**CNAG_03941, Proteasome subunit alpha type, Cryptococcus neoformans**

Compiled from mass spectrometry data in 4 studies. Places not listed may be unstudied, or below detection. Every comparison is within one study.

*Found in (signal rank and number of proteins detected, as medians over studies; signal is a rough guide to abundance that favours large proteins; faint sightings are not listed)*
cultured cells [#700 of 2700 (3 studies, 640 to 1000)]

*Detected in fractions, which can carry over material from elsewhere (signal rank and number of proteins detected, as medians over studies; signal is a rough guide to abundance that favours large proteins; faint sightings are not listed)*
cultured cells, cytoplasm [#220 of 820 (1 study)]

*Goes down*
DMEM at 37°C and 5% CO2 vs YPD at 30°C, wild type [Cryptococcus neoformans KN99 cells]: 1.6× (n=4)